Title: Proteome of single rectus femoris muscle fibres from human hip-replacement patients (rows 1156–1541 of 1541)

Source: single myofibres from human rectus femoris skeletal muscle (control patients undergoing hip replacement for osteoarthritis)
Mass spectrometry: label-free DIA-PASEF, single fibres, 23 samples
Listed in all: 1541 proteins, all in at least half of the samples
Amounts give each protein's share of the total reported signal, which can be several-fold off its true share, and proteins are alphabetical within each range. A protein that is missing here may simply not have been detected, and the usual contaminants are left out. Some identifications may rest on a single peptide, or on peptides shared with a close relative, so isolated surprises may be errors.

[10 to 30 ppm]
AARSD1 Alanyl-tRNA editing protein Aarsd1 [Q9BTE6]
ABHD14B Putative protein-lysine deacylase ABHD14B [Q96IU4]
ACO1 Cytoplasmic aconitate hydratase [P21399]
ACOT9 Acyl-coenzyme A thioesterase 9, mitochondrial [Q9Y305]
ACTR2 Actin-related protein 2 [P61160]
ADK Adenosine kinase [P55263]
ADPRS ADP-ribosylhydrolase ARH3 [Q9NX46]
AGA N(4)-(beta-N-acetylglucosaminyl)-L-asparaginase [P20933]
AIMP2 Aminoacyl tRNA synthase complex-interacting multifunctional protein 2 [Q13155]
AKR1A1 Aldo-keto reductase family 1 member A1 [P14550]
AKR1C3 Aldo-keto reductase family 1 member C3 [P42330]
AOC3 Amine oxidase [copper-containing] 3 [Q16853]
APEX1 DNA repair nuclease/redox regulator APEX1 [P27695]
ARCN1 Coatomer subunit delta [P48444]
ARL3 ADP-ribosylation factor-like protein 3 [P36405]
ARL8B ADP-ribosylation factor-like protein 8B [Q9NVJ2]
ARMC1 Armadillo repeat-containing protein 1 [Q9NVT9]
ARMT1 Damage-control phosphatase ARMT1 [Q9H993]
ARPC3 Actin-related protein 2/3 complex subunit 3 [O15145]
ARPC5 Actin-related protein 2/3 complex subunit 5 [O15511]
ART3 Ecto-ADP-ribosyltransferase 3 [Q13508]
ASPA Aspartoacylase [P45381]
ATAD3A ATPase family AAA domain-containing protein 3A [Q9NVI7]
ATP6V1A V-type proton ATPase catalytic subunit A [P38606]
ATP6V1B2 V-type proton ATPase subunit B, brain isoform [P21281]
ATP6V1E1 V-type proton ATPase subunit E 1 [P36543]
ATRN Attractin [O75882]
BAG6 Large proline-rich protein BAG6 [P46379]
BCAT2 Branched-chain-amino-acid aminotransferase, mitochondrial [O15382]
BCKDHA 2-oxoisovalerate dehydrogenase subunit alpha, mitochondrial [P12694]
BOLA2 BolA-like protein 2 [Q9H3K6]
BPGM Bisphosphoglycerate mutase [P07738]
CAND1 Cullin-associated NEDD8-dissociated protein 1 [Q86VP6]
CAP1 Adenylyl cyclase-associated protein 1 [Q01518]
CAPRIN1 Caprin-1 [Q14444]
CD99L2 CD99 antigen-like protein 2 [Q8TCZ2]
CDC37L1 Hsp90 co-chaperone Cdc37-like 1 [Q7L3B6]
CDKN1B Cyclin-dependent kinase inhibitor 1B [P46527]
CES2 Cocaine esterase [O00748]
CHP1 Calcineurin B homologous protein 1 [Q99653]
CNBP CCHC-type zinc finger nucleic acid binding protein [P62633]
CNDP2 Cytosolic non-specific dipeptidase [Q96KP4]
COPS8 COP9 signalosome complex subunit 8 [Q99627]
COX7C Cytochrome c oxidase subunit 7C, mitochondrial [P15954]
CROCC Rootletin [Q5TZA2]
CSNK2B Casein kinase II subunit beta [P67870]
CSRP1 Cysteine and glycine-rich protein 1 [P21291]
CTSA Lysosomal protective protein [P10619]
CTSG Cathepsin G [P08311]
CUL4A Cullin-4A [Q13619]
CYB5A Cytochrome b5 [P00167]
CYRIB CYFIP-related Rac1 interactor B [Q9NUQ9]
DAD1 Dolichyl-diphosphooligosaccharide--protein glycosyltransferase subunit DAD1 [P61803]
DBT Lipoamide acyltransferase component of branched-chain alpha-keto acid dehydrogenase complex, mitochondrial [P11182]
DCAF6 DDB1- and CUL4-associated factor 6 [Q58WW2]
DCTN4 Dynactin subunit 4 [Q9UJW0]
DDAH2 Putative hydrolase DDAH2 [O95865]
DDX17 Probable ATP-dependent RNA helicase DDX17 [Q92841]
DDX3Y ATP-dependent RNA helicase DDX3Y [O15523]
DNAJA4 DnaJ homolog subfamily A member 4 [Q8WW22]
DNAJC5 DnaJ homolog subfamily C member 5 [Q9H3Z4]
DRG1 Developmentally-regulated GTP-binding protein 1 [Q9Y295]
DUSP29 Dual specificity phosphatase 29 [Q68J44]
DYNC1LI1 Cytoplasmic dynein 1 light intermediate chain 1 [Q9Y6G9]
ECPAS Proteasome adapter and scaffold protein ECM29 [Q5VYK3]
EHBP1L1 EH domain-binding protein 1-like protein 1 [Q8N3D4]
EIF1 Eukaryotic translation initiation factor 1 [P41567]
EIF2S2 Eukaryotic translation initiation factor 2 subunit 2 [P20042]
EIF2S3 Eukaryotic translation initiation factor 2 subunit 3 [P41091]
EIF3B Eukaryotic translation initiation factor 3 subunit B [P55884]
EIF3G Eukaryotic translation initiation factor 3 subunit G [O75821]
EIF3H Eukaryotic translation initiation factor 3 subunit H [O15372]
EIF3I Eukaryotic translation initiation factor 3 subunit I [Q13347]
EIF3M Eukaryotic translation initiation factor 3 subunit M [Q7L2H7]
EIF4E Eukaryotic translation initiation factor 4E [P06730]
ELAVL1 ELAV-like protein 1 [Q15717]
EMD Emerin [P50402]
ENOPH1 Enolase-phosphatase E1 [Q9UHY7]
ENPP4 Bis(5'-adenosyl)-triphosphatase ENPP4 [Q9Y6X5]
EZR Ezrin [P15311]
FAHD1 Oxaloacetate tautomerase FAHD1, mitochondrial [Q6P587]
FAHD2A Oxaloacetate tautomerase FAHD2A, mitochondrial [Q96GK7]
FAM98A Protein FAM98A [Q8NCA5]
FBL rRNA 2'-O-methyltransferase fibrillarin [P22087]
FDPS Farnesyl pyrophosphate synthase [P14324]
FIS1 Mitochondrial fission 1 protein [Q9Y3D6]
FKBP4 Peptidyl-prolyl cis-trans isomerase FKBP4 [Q02790]
FSD2 Fibronectin type III and SPRY domain-containing protein 2 [A1L4K1]
G3BP2 Ras GTPase-activating protein-binding protein 2 [Q9UN86]
GAA Lysosomal alpha-glucosidase [P10253]
GCLM Glutamate--cysteine ligase regulatory subunit [P48507]
GDI1 Rab GDP dissociation inhibitor alpha [P31150]
GNAS
GNB1 Guanine nucleotide-binding protein G(I)/G(S)/G(T) subunit beta-1 [P62873]
GNPDA1 Glucosamine-6-phosphate deaminase 1 [P46926]
GPHN Gephyrin [Q9NQX3]
GPX1 Glutathione peroxidase 1 [P07203]
GRSF1 G-rich sequence factor 1 [Q12849]
GSTT1 Glutathione S-transferase theta-1 [P30711]
H6PD GDH/6PGL endoplasmic bifunctional protein [O95479]
HAX1 HCLS1-associated protein X-1 [O00165]
HDHD2 Haloacid dehalogenase-like hydrolase domain-containing protein 2 [Q9H0R4]
HDHD5 Haloacid dehalogenase-like hydrolase domain-containing 5 [Q9BXW7]
HINT2 Adenosine 5'-monophosphoramidase HINT2 [Q9BX68]
HINT3 Adenosine 5'-monophosphoramidase HINT3 [Q9NQE9]
HLA-DRA HLA class II histocompatibility antigen, DR alpha chain [P01903]
HMGCL Hydroxymethylglutaryl-CoA lyase, mitochondrial [P35914]
HMGCS2 Hydroxymethylglutaryl-CoA synthase, mitochondrial [P54868]
HNRNPA0 Heterogeneous nuclear ribonucleoprotein A0 [Q13151]
HNRNPF Heterogeneous nuclear ribonucleoprotein F [P52597]
HNRNPL Heterogeneous nuclear ribonucleoprotein L [P14866]
HNRNPM Heterogeneous nuclear ribonucleoprotein M [P52272]
HTRA2 Serine protease HTRA2, mitochondrial [O43464]
IARS1 Isoleucine--tRNA ligase, cytoplasmic [P41252]
IGFBP7 Insulin-like growth factor-binding protein 7 [Q16270]
IGLV3-21 Immunoglobulin lambda variable 3-21 [P80748]
IPO7 Importin-7 [O95373]
IQGAP1 Ras GTPase-activating-like protein IQGAP1 [P46940]
ISOC1 Isochorismatase domain-containing protein 1 [Q96CN7]
IVD Isovaleryl-CoA dehydrogenase, mitochondrial [P26440]
LAMTOR5 Ragulator complex protein LAMTOR5 [O43504]
LASP1 LIM and SH3 domain protein 1 [Q14847]
LDHD Probable D-lactate dehydrogenase, mitochondrial [Q86WU2]
LIMCH1 LIM and calponin homology domains-containing protein 1 [Q9UPQ0]
LRG1 Leucine-rich alpha-2-glycoprotein [P02750]
LRRC2 Leucine-rich repeat-containing protein 2 [Q9BYS8]
LRRC59 Leucine-rich repeat-containing protein 59 [Q96AG4]
LSM8 U6 snRNA-associated Sm-like protein LSm8 [O95777]
MAP2K6 Dual specificity mitogen-activated protein kinase kinase 6 [P52564]
MAPK12 Mitogen-activated protein kinase 12 [P53778]
MAPKAPK2 MAP kinase-activated protein kinase 2 [P49137]
MAT2A S-adenosylmethionine synthase isoform type-2 [P31153]
MAT2B Methionine adenosyltransferase 2 subunit beta [Q9NZL9]
MATR3 Matrin-3 [P43243]
MCCC1 Methylcrotonoyl-CoA carboxylase subunit alpha, mitochondrial [Q96RQ3]
MCTS1 Malignant T-cell-amplified sequence 1 [Q9ULC4]
MFAP4 Microfibril-associated glycoprotein 4 [P55083]
MLYCD Malonyl-CoA decarboxylase, mitochondrial [O95822]
MMAB Corrinoid adenosyltransferase MMAB [Q96EY8]
MME Neprilysin [P08473]
MMUT Methylmalonyl-CoA mutase, mitochondrial [P22033]
MPST 3-mercaptopyruvate sulfurtransferase [P25325]
MRPL12 Large ribosomal subunit protein bL12m [P52815]
MRPL19 Large ribosomal subunit protein bL19m [P49406]
MRPL46 Large ribosomal subunit protein mL46 [Q9H2W6]
MRPS27 Small ribosomal subunit protein mS27 [Q92552]
MRPS28 Small ribosomal subunit protein bS1m [Q9Y2Q9]
MSI2 RNA-binding protein Musashi homolog 2 [Q96DH6]
MTDH Protein LYRIC [Q86UE4]
MTRES1 Mitochondrial transcription rescue factor 1 [Q9P0P8]
MTX1 Metaxin-1 [Q13505]
NAPRT Nicotinate phosphoribosyltransferase [Q6XQN6]
NCK2 Cytoplasmic protein NCK2 [O43639]
NDUFA2 NADH dehydrogenase [ubiquinone] 1 alpha subcomplex subunit 2 [O43678]
NDUFB8 NADH dehydrogenase [ubiquinone] 1 beta subcomplex subunit 8, mitochondrial [O95169]
NDUFC2 NADH dehydrogenase [ubiquinone] 1 subunit C2 [O95298]
NDUFS5 NADH dehydrogenase [ubiquinone] iron-sulfur protein 5 [O43920]
NUCB1 Nucleobindin-1 [Q02818]
NUDC Nuclear migration protein nudC [Q9Y266]
NUDT5 ADP-sugar pyrophosphatase [Q9UKK9]
NUP62 Nuclear pore glycoprotein p62 [P37198]
NXN Nucleoredoxin [Q6DKJ4]
PAFAH1B2 Platelet-activating factor acetylhydrolase IB subunit alpha2 [P68402]
PAK2 Serine/threonine-protein kinase PAK 2 [Q13177]
PALLD Palladin [Q8WX93]
PALMD Palmdelphin [Q9NP74]
PANK4 4'-phosphopantetheine phosphatase [Q9NVE7]
PARVB Beta-parvin [Q9HBI1]
PBDC1 Protein PBDC1 [Q9BVG4]
PCNP PEST proteolytic signal-containing nuclear protein [Q8WW12]
PCYT1A Choline-phosphate cytidylyltransferase A [P49585]
PDK2 [Pyruvate dehydrogenase (acetyl-transferring)] kinase isozyme 2, mitochondrial [Q15119]
PELO Protein pelota homolog [Q9BRX2]
PFDN4 Prefoldin subunit 4 [Q9NQP4]
PGRMC1 Membrane-associated progesterone receptor component 1 [O00264]
PITPNA Phosphatidylinositol transfer protein alpha isoform [Q00169]
PITRM1 Presequence protease, mitochondrial [Q5JRX3]
PLIN5 Perilipin-5 [Q00G26]
PMPCA Mitochondrial-processing peptidase subunit alpha [Q10713]
PMPCB Mitochondrial-processing peptidase subunit beta [O75439]
PNPT1 Polyribonucleotide nucleotidyltransferase 1, mitochondrial [Q8TCS8]
PON1 Serum paraoxonase/arylesterase 1 [P27169]
PPP1R1A Protein phosphatase 1 regulatory subunit 1A [Q13522]
PPP2CA Serine/threonine-protein phosphatase 2A catalytic subunit alpha isoform [P67775]
PPP2R5D Serine/threonine-protein phosphatase 2A 56 kDa regulatory subunit delta isoform [Q14738]
PPP3CA Protein phosphatase 3 catalytic subunit alpha [Q08209]
PREB Guanine nucleotide-exchange factor SEC12 [Q9HCU5]
PRKRA Interferon-inducible double-stranded RNA-dependent protein kinase activator A [O75569]
PRMT1 Protein arginine N-methyltransferase 1 [Q99873]
PRPSAP1 Phosphoribosyl pyrophosphate synthase-associated protein 1 [Q14558]
PRPSAP2 Phosphoribosyl pyrophosphate synthase-associated protein 2 [O60256]
PSMC5 26S proteasome regulatory subunit 8 [P62195]
PSMD9 26S proteasome non-ATPase regulatory subunit 9 [O00233]
PSMF1 Proteasome inhibitor PI31 subunit [Q92530]
PTCD3 Small ribosomal subunit protein mS39 [Q96EY7]
PTPA Serine/threonine-protein phosphatase 2A activator [Q15257]
PURB Transcriptional regulator protein Pur-beta [Q96QR8]
PVALB Parvalbumin alpha [P20472]
RAB2A Ras-related protein Rab-2A [P61019]
RBM8A RNA-binding protein 8A [Q9Y5S9]
RGN Regucalcin [Q15493]
RPL15 Large ribosomal subunit protein eL15 [P61313]
RPL28 Large ribosomal subunit protein eL28 [P46779]
RPL30 Large ribosomal subunit protein eL30 [P62888]
RPL35 Large ribosomal subunit protein uL29 [P42766]
RPL4 Large ribosomal subunit protein uL4 [P36578]
RPL5 Large ribosomal subunit protein uL18 [P46777]
RPS21 Small ribosomal subunit protein eS21 [P63220]
RPS4X Small ribosomal subunit protein eS4, X isoform [P62701]
RRAD GTP-binding protein RAD [P55042]
RRAS Ras-related protein R-Ras [P10301]
SARNP SAP domain-containing ribonucleoprotein [P82979]
SARS1 Serine--tRNA ligase, cytoplasmic [P49591]
SART3 Spliceosome associated factor 3, U4/U6 recycling protein [Q15020]
SCFD1 Sec1 family domain-containing protein 1 [Q8WVM8]
SCPEP1 Retinoid-inducible serine carboxypeptidase [Q9HB40]
SCRN2 Secernin-2 [Q96FV2]
SCRN3 Secernin-3 [Q0VDG4]
SEPTIN2 Septin-2 [Q15019]
SESN1 Sestrin-1 [Q9Y6P5]
SETD7 Histone-lysine N-methyltransferase SETD7 [Q8WTS6]
SF3B2 Splicing factor 3B subunit 2 [Q13435]
SGTA Small glutamine-rich tetratricopeptide repeat-containing protein alpha [O43765]
SHMT1 Serine hydroxymethyltransferase, cytosolic [P34896]
SIAE Sialate O-acetylesterase [Q9HAT2]
SMYD2 N-lysine methyltransferase SMYD2 [Q9NRG4]
SNAP23 Synaptosomal-associated protein 23 [O00161]
SNCA Alpha-synuclein [P37840]
SNX3 Sorting nexin-3 [O60493]
SORBS1 Sorbin and SH3 domain-containing protein 1 [Q9BX66]
SPEG Striated muscle preferentially expressed protein kinase [Q15772]
SQSTM1 Sequestosome-1 [Q13501]
SSB Lupus La protein [P05455]
STOM Stomatin [P27105]
STX12 Syntaxin-12 [Q86Y82]
SUB1 Activated RNA polymerase II transcriptional coactivator p15 [P53999]
SURF1 Surfeit locus protein 1 [Q15526]
SYNC Syncoilin [Q9H7C4]
TACC2 Transforming acidic coiled-coil-containing protein 2 [O95359]
TAGLN2 Transgelin-2 [P37802]
TBC1D17 TBC1 domain family member 17 [Q9HA65]
TBCA Tubulin-specific chaperone A [O75347]
TBCB Tubulin-folding cofactor B [Q99426]
TIMM50 Mitochondrial import inner membrane translocase subunit TIM50 [Q3ZCQ8]
TKFC Triokinase/FMN cyclase [Q3LXA3]
TMPO
TMX1 Thioredoxin-related transmembrane protein 1 [Q9H3N1]
TPP2 Tripeptidyl-peptidase 2 [P29144]
TPPP3 Tubulin polymerization-promoting protein family member 3 [Q9BW30]
TRAP1 Heat shock protein 75 kDa, mitochondrial [Q12931]
TRMT10C tRNA methyltransferase 10 homolog C [Q7L0Y3]
TSFM Elongation factor Ts, mitochondrial [P43897]
TUBA3C Tubulin alpha-3C chain [P0DPH7]
UBAP2L Ubiquitin-associated protein 2-like [Q14157]
UBE2B Ubiquitin-conjugating enzyme E2 B [P63146]
VPS26A Vacuolar protein sorting-associated protein 26A [O75436]
VPS35 Vacuolar protein sorting-associated protein 35 [Q96QK1]
WARS1 Tryptophan--tRNA ligase, cytoplasmic [P23381]
WDR77 Methylosome protein WDR77 [Q9BQA1]
XPO1 Exportin-1 [O14980]
XRCC5 X-ray repair cross-complementing protein 5 [P13010]
YARS1 Tyrosine--tRNA ligase, cytoplasmic [P54577]
ZBTB8OS Protein archease [Q8IWT0]

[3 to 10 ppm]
ABCE1 ATP-binding cassette sub-family E member 1 [P61221]
ABHD10 Palmitoyl-protein thioesterase ABHD10, mitochondrial [Q9NUJ1]
ACSF2 Medium-chain acyl-CoA ligase ACSF2, mitochondrial [Q96CM8]
AGK Acylglycerol kinase, mitochondrial [Q53H12]
AP2A1 AP-2 complex subunit alpha-1 [O95782]
ATL2 Atlastin-2 [Q8NHH9]
ATP6V1H V-type proton ATPase subunit H [Q9UI12]
BCKDK Branched-chain alpha-ketoacid dehydrogenase kinase [O14874]
C1S Complement C1s subcomponent [P09871]
CHMP3 Charged multivesicular body protein 3 [Q9Y3E7]
CLIC1 Chloride intracellular channel protein 1 [O00299]
COBL Protein cordon-bleu [O75128]
COPB1 Coatomer subunit beta [P53618]
COPS3 COP9 signalosome complex subunit 3 [Q9UNS2]
CPA3 Mast cell carboxypeptidase A [P15088]
CPNE1 Copine-1 [Q99829]
CRABP2 Cellular retinoic acid-binding protein 2 [P29373]
CREG1 Protein CREG1 [O75629]
CRK Adapter molecule crk [P46108]
CSNK1A1 Casein kinase I isoform alpha [P48729]
CTBP1 C-terminal-binding protein 1 [Q13363]
CTTN Src substrate cortactin [Q14247]
CUL5 Cullin-5 [Q93034]
DAP3 Small ribosomal subunit protein mS29 [P51398]
DAZAP1 DAZ-associated protein 1 [Q96EP5]
DCAF8 DDB1- and CUL4-associated factor 8 [Q5TAQ9]
DCUN1D1 DCN1-like protein 1 [Q96GG9]
DDRGK1 DDRGK domain-containing protein 1 [Q96HY6]
DDX3X ATP-dependent RNA helicase DDX3X [O00571]
DEPTOR DEP domain-containing mTOR-interacting protein [Q8TB45]
DHRS11 Dehydrogenase/reductase SDR family member 11 [Q6UWP2]
DNM2 Dynamin-2 [P50570]
DYNLT3 Dynein light chain Tctex-type 3 [P51808]
EHD4 EH domain-containing protein 4 [Q9H223]
EIF4G2 Eukaryotic translation initiation factor 4 gamma 2 [P78344]
EPPK1 Epiplakin [P58107]
ERAP1 Endoplasmic reticulum aminopeptidase 1 [Q9NZ08]
ERGIC1 Endoplasmic reticulum-Golgi intermediate compartment protein 1 [Q969X5]
ERP44 Endoplasmic reticulum resident protein 44 [Q9BS26]
FAH Fumarylacetoacetase [P16930]
FAM114A2 Protein FAM114A2 [Q9NRY5]
FARSA Phenylalanine--tRNA ligase alpha subunit [Q9Y285]
FUCA1 Tissue alpha-L-fucosidase [P04066]
FYCO1 FYVE and coiled-coil domain-containing protein 1 [Q9BQS8]
GANAB Neutral alpha-glucosidase AB [Q14697]
GCDH Glutaryl-CoA dehydrogenase, mitochondrial [Q92947]
GLG1 Golgi apparatus protein 1 [Q92896]
GLUL Glutamine synthetase [P15104]
GMFB Glia maturation factor beta [P60983]
GNA11 Guanine nucleotide-binding protein subunit alpha-11 [P29992]
GPC1 Glypican-1 [P35052]
GUSB Beta-glucuronidase [P08236]
HDLBP Vigilin [Q00341]
HNRNPH2 Heterogeneous nuclear ribonucleoprotein H2 [P55795]
HOOK3 Protein Hook homolog 3 [Q86VS8]
IBA57 Iron-sulfur cluster assembly factor IBA57, mitochondrial [Q5T440]
INPP1 Inositol polyphosphate 1-phosphatase [P49441]
ISOC2 Isochorismatase domain-containing protein 2 [Q96AB3]
KHSRP Far upstream element-binding protein 2 [Q92945]
KLC1 Kinesin light chain 1 [Q07866]
LGALS3BP Galectin-3-binding protein [Q08380]
LIMS1 LIM and senescent cell antigen-like-containing domain protein 1 [P48059]
LMAN2 Vesicular integral-membrane protein VIP36 [Q12907]
LNPEP Leucyl-cystinyl aminopeptidase [Q9UIQ6]
LSM3 U6 snRNA-associated Sm-like protein LSm3 [P62310]
MCCC2 Methylcrotonoyl-CoA carboxylase beta chain, mitochondrial [Q9HCC0]
MECR Enoyl-[acyl-carrier-protein] reductase, mitochondrial [Q9BV79]
MEMO1 Protein MEMO1 [Q9Y316]
MFF Mitochondrial fission factor [Q9GZY8]
MLF2 Myeloid leukemia factor 2 [Q15773]
MRPL45 Large ribosomal subunit protein mL45 [Q9BRJ2]
MRPS23 Small ribosomal subunit protein mS23 [Q9Y3D9]
MRPS34 Small ribosomal subunit protein mS34 [P82930]
MYG1 MYG1 exonuclease [Q9HB07]
NDUFAF3 NADH dehydrogenase [ubiquinone] 1 alpha subcomplex assembly factor 3 [Q9BU61]
NDUFV3 NADH dehydrogenase [ubiquinone] flavoprotein 3, mitochondrial [P56181]
NIT1 Deaminated glutathione amidase [Q86X76]
NLN Neurolysin, mitochondrial [Q9BYT8]
NRBP1 Nuclear receptor-binding protein [Q9UHY1]
NUDT9 ADP-ribose pyrophosphatase, mitochondrial [Q9BW91]
OSTC Oligosaccharyltransferase complex subunit OSTC [Q9NRP0]
PDCD6 Programmed cell death protein 6 [O75340]
PDCL3 Phosducin-like protein 3 [Q9H2J4]
PDHA2 Pyruvate dehydrogenase E1 component subunit alpha, testis-specific form, mitochondrial [P29803]
PGLS 6-phosphogluconolactonase [O95336]
PON2 Serum paraoxonase/arylesterase 2 [Q15165]
PPME1 Protein phosphatase methylesterase 1 [Q9Y570]
PSPC1 Paraspeckle component 1 [Q8WXF1]
RAB18 Ras-related protein Rab-18 [Q9NP72]
RAB9A Ras-related protein Rab-9A [P51151]
RALY RNA-binding protein Raly [Q9UKM9]
RETREG1 Reticulophagy regulator 1 [Q9H6L5]
RPIA Ribose-5-phosphate isomerase [P49247]
RPN2 Dolichyl-diphosphooligosaccharide--protein glycosyltransferase subunit 2 [P04844]
RPS13 Small ribosomal subunit protein uS15 [P62277]
RUVBL1 RuvB-like 1 [Q9Y265]
SCN1B Sodium channel regulatory subunit beta-1 [Q07699]
SCO1 Protein SCO1 homolog, mitochondrial [O75880]
SEC22B Vesicle-trafficking protein SEC22b [O75396]
SET Protein SET [Q01105]
SH3BGRL3 SH3 domain-binding glutamic acid-rich-like protein 3 [Q9H299]
SKIC8 Superkiller complex protein 8 [Q9GZS3]
SNAP29 Synaptosomal-associated protein 29 [O95721]
SND1 Staphylococcal nuclease domain-containing protein 1 [Q7KZF4]
SNX2 Sorting nexin-2 [O60749]
SPTA1 Spectrin alpha chain, erythrocytic 1 [P02549]
SSR1 Translocon-associated protein subunit alpha [P43307]
STAT3 Signal transducer and activator of transcription 3 [P40763]
SUGT1 Protein SGT1 homolog [Q9Y2Z0]
TIGAR Fructose-2,6-bisphosphatase TIGAR [Q9NQ88]
TIMM13 Mitochondrial import inner membrane translocase subunit Tim13 [Q9Y5L4]
TMLHE Trimethyllysine dioxygenase, mitochondrial [Q9NVH6]
TMX3 Protein disulfide-isomerase TMX3 [Q96JJ7]
TPD52 Tumor protein D52 [P55327]
TPP1 Tripeptidyl-peptidase 1 [O14773]
TUBB4A Tubulin beta-4A chain [P04350]
TXNDC5 Thioredoxin domain-containing protein 5 [Q8NBS9]
UBAP2 Ubiquitin-associated protein 2 [Q5T6F2]
UBE2H Ubiquitin-conjugating enzyme E2 H [P62256]
UBE4A Ubiquitin conjugation factor E4 A [Q14139]
UGGT1 UDP-glucose:glycoprotein glucosyltransferase 1 [Q9NYU2]
XIRP2 Xin actin-binding repeat-containing protein 2 [A4UGR9]

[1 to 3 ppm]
NAPG Gamma-soluble NSF attachment protein [Q99747]